**PF3D7_0410400 (Exosome complex component RRP4) in Plasmodium falciparum**

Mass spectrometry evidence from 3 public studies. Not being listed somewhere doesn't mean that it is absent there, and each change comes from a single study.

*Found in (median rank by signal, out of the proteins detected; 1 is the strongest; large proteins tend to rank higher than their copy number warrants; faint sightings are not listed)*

  gametocytes  no. 2200 of 4300 (1 study)
  cultured cells  no. 2100 of 3800 (2 studies, 2000 to 2200)
  asexual blood stage (Plasmodium falciparum with Homo sapiens)  no. 3600 of 5900 (1 study)